Zinc finger protein castor homolog 1 (Casz1), Mus musculus

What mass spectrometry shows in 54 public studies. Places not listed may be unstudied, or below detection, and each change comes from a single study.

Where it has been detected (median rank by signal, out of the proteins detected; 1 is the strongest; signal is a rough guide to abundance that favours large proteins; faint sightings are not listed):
• neural retina [no. 1300 of 6200 (2 studies, 1300 to 1400)]
• retina [no. 1200 of 4400 (13 studies, middle half 680 to 1400)]
• MIN6 cells [no. 1800 of 8300 (1 study)]
• colon epithelial cells [no. 1800 of 7300 (2 studies, 1500 to 2000)]
• colon epithelium (Mus musculus with Citrobacter rodentium) [no. 1700 of 6300 (1 study)]
• small intestine [no. 1800 of 5200 (1 study)]
• cortical GFP-negative cells [no. 2500 of 4700 (1 study)]
• intestinal crypts [no. 2400 of 3800 (2 studies, 2400 to 2500)]
• lung [no. 4100 of 9700 (1 study)]
• intestinal epithelial cells [no. 3600 of 7300 (1 study)]
• paw skin [no. 3500 of 6900 (2 studies, 3500 to 3600)]
• gastric epithelial cells [no. 2800 of 4400 (1 study)]
• ileum [no. 3400 of 6100 (1 study)]
• glomeruli [no. 4400 of 9700 (1 study)]
• heart [no. 3600 of 6000 (2 studies, 2700 to 4400)]
• intestine [no. 3700 of 6200 (2 studies, 3000 to 4400)]
• cardiac outflow tract [no. 3800 of 6200 (1 study)]
• heart left ventricle [no. 3500 of 5100 (1 study)]
• distal colon [no. 4200 of 6000 (1 study)]
• stomach [no. 4700 of 7400 (2 studies, 4200 to 5200)]
• embryonic stem cells [no. 4700 of 7200 (4 studies, 3300 to 5600)]
• lymph node T cells [no. 4700 of 7000 (1 study)]
• large intestine [no. 5000 of 7300 (1 study)]
• blood progenitor cells [no. 5300 of 8300 (1 study)]
• spinal cord macrophages [no. 5700 of 8400 (1 study)]

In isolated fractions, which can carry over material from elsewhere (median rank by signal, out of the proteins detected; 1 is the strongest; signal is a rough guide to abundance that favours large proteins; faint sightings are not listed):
• retina outer nuclear layer, outer nuclear layer [no. 470 of 3200 (1 study)]
• embryonic stem cells, chromatin [no. 1500 of 6100 (2 studies, 1200 to 1800)]

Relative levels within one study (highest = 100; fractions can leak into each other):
• small intestine 100, stomach 36, large intestine 24, lung 21, down to heart 18
• paw skin 100, dorsal root ganglion 40

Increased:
• TLR9 ligand added vs none, in wild-type B cells stimulated with anti-IgM and anti-CD40, in splenic CD23+ B cells from mice, purified and stimulated in vitro: 1.3-fold (n=4)
• differentiated enterocyte-like state (Wnt inhibition with IWP-2) vs crypt-like state (Wnt stimulation with CHIR99021), in mini-gut organoids grown from mouse Lgr5+ intestinal stem cells in Matrigel: 1.6-fold (n=3)
• differentiated (Wnt inhibition, IWP-2) vs crypt-like (Wnt stimulation, CHIR99021), in mini-gut organoids grown in Matrigel from mouse Lgr5+ intestinal stem cells: 1.7-fold (n=3)
• cerulein-induced acute pancreatitis vs sham, in pancreas of mice: 1.8-fold (n=6)
• ERK inhibitor (24 h) vs DMSO, in primary myoblasts isolated from mouse gastrocnemius muscle and expanded in culture: quantified only in ERK inhibitor (n=3)

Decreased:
• Rbm20 P635L knock-in vs wild type, in NP-40 soluble fraction of left ventricles of 14-17 week old mice: 1.5-fold (n=6)
• Rbm20 R636Q knock-in vs wild type, in NP-40 soluble fraction of left ventricles of 14-17 week old mice: 1.4-fold (n=6)
• zygotene vs leptotene spermatocytes, in sorted male germ cells from mouse testis: 4.1-fold (n=3)
• early diplotene vs late pachytene spermatocytes, in sorted male germ cells from mouse testis: quantified only in Late pachytene (n=3)

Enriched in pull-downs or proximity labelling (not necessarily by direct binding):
• Advillin-Cre TurboID vs Cre-negative control, both given biotin water, in streptavidin pull-downs from L3-L5 dorsal root ganglia of adult mice fed biotin water: quantified only in TurboID neurons (n=8)
• CBX1 reader-BASU pull-down vs nuclear BASU alone, in streptavidin pull-downs of nuclear lysates from mouse embryonic stem cells expressing BASU-tagged constructs: 5.3-fold (n=4)
• MBD1 MBD reader-BASU pull-down vs nuclear BASU alone, in streptavidin pull-downs of nuclear lysates from mouse embryonic stem cells expressing BASU-tagged constructs: 6.7-fold (n=4)
• H3K9me3-targeted ProtA-Turbo vs IgG-targeted control, in Suv39h wild-type cells, in streptavidin pull-downs after antibody-targeted ProtA-Turbo biotinylation in mouse embryonic stem cells: quantified only in WT H3K9me3 (n=2)
• biotin-MBD2a pull-down vs control pull-down, in streptavidin pull-downs from nuclear extracts of mouse embryonic stem cells: quantified only in MBD2a bait (n=3)

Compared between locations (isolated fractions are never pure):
• outer nuclear layer vs photoreceptor segments, in control mice, in Mus musculus: 11-fold higher (n=6)